== N-Formyl-5-hydroxykynurenamine ==

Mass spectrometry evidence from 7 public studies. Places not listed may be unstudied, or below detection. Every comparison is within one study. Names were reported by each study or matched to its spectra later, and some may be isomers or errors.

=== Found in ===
whole animal (Aphaenogaster picea) [1 study]
blood plasma (Homo sapiens) [1 study]
HT-29 cells (Homo sapiens) [1 study]
breast milk (Homo sapiens) [1 study]
CD8+ T cells (Mus musculus) [1 study]
liver (Mus musculus) [1 study]
dental plaque (microbial community with Homo sapiens) [1 study]

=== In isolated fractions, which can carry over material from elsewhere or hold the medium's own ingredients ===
breast milk, fat fraction (Homo sapiens) [1 study]
breast milk, skim fraction (Homo sapiens) [1 study]